**JEQ12_004726 – Exportin-2, Ovis aries**

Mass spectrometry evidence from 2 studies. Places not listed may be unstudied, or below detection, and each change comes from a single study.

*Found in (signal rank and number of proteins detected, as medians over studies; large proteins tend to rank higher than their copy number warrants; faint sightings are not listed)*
liver  rank 1500 of 4800 (1 study)

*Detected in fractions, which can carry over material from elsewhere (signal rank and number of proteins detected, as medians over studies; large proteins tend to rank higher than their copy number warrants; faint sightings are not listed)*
amniotic epithelial cells, culture medium  rank 350 of 2400 (1 study)
amniotic epithelial cells, microvesicle-depleted culture medium  rank 440 of 2100 (1 study)